VIT_14s0006g02020, NADH dehydrogenase [ubiquinone] iron-sulfur protein 1, mitochondrial in Vitis vinifera

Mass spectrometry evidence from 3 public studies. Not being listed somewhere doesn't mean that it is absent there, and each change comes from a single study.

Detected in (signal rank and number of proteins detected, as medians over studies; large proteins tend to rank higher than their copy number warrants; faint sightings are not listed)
berry skin (Vitis vinifera with Vitis berlandieri with Vitis riparia) [no. 85 of 1000 (1 study)]
berry skin [no. 93 of 1000 (1 study)]
berry skin (Vitis vinifera with Vitis labrusca) [no. 87 of 820 (1 study)]
leaf [no. 300 of 2900 (1 study)]
leaf (Vitis vinifera with Grapevine red blotch virus) [no. 310 of 3000 (1 study)]
young leaf [no. 370 of 2400 (1 study)]
young leaf (Vitis vinifera with Grapevine red blotch virus) [no. 410 of 2400 (1 study)]
berry mesocarp [no. 500 of 1400 (1 study)]
leaf petiole (Vitis vinifera with Grapevine red blotch virus) [no. 1100 of 4000 (1 study)]
leaf petiole [no. 1600 of 3900 (1 study)]